Caenorhabditis elegans pho-14 Intestinal acid PHOsphatase [O17373]

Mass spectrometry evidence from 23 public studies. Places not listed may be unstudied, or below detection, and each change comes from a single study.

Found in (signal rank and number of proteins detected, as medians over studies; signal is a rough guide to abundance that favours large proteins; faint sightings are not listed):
adult worm: rank 360 of 1900 (1 study)
young adult: rank 2100 of 5200 (2 studies, 2000 to 2100)
embryo: rank 1300 of 1900 (1 study)
whole body: rank 2100 of 5100 (5 studies, 890 to 3500)
whole organism: rank 2000 of 4100 (6 studies, 1500 to 2900)
intestine: rank 1500 of 2100 (1 study)
whole animal: rank 2500 of 4700 (4 studies, 1100 to 3700)

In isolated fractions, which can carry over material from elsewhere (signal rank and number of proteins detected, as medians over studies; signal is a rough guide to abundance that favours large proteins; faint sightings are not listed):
whole-animal lysate, soluble fraction: rank 1200 of 4000 (1 study)

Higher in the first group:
adult day 10 vs adult day 1 — single whole adult Caenorhabditis elegans worms — 13× (n=10)
adult day 5 vs adult day 1 — single whole adult Caenorhabditis elegans worms — 8.6× (n=11)
L3 larvae (exiting dauer) vs dauer larvae — whole daf-2(e1370) mutant Caenorhabditis elegans larvae — quantified only in L3 larva (n=3)
day 6 vs day 0, wild type — insoluble protein aggregates from Caenorhabditis elegans — 6.6× (n=3)
ufd-3 mutant vs wild type — whole Caenorhabditis elegans worms — 1.6× (n=3)
added Sip1 vs no added chaperone — insoluble fraction of lysate from non-synchronized hsp-17 deletion Caenorhabditis elegans heated at 37 °C — 7× (n=4)
day 15 vs day 1 of adulthood, wild type — whole adult C. elegans worms — 4.7× (n=4)
tif-1A RNAi vs control RNAi at adult day 12 — whole adult Caenorhabditis elegans worms fed E. coli HT115 — 2.3× (n=5)
adult day 12 vs adult day 2, both control RNAi — whole adult Caenorhabditis elegans worms fed E. coli HT115 — 3.2× (n=5)

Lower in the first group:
mobility class C vs mobility class A — single whole aged Caenorhabditis elegans worms — 2× (n=10)
mobility class C vs mobility class B — single whole aged Caenorhabditis elegans worms — 2.1× (n=10)
daf-2(e1370) vs wild type, both at day 15 of adulthood — whole adult C. elegans worms — 2× (n=4)

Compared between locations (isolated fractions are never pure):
gonad vs intestine, single-worm tissue — Caenorhabditis elegans — 5.7× lower (n=6)
gonad vs intestine, tissue pooled from five worms — Caenorhabditis elegans — 5× lower (n=4)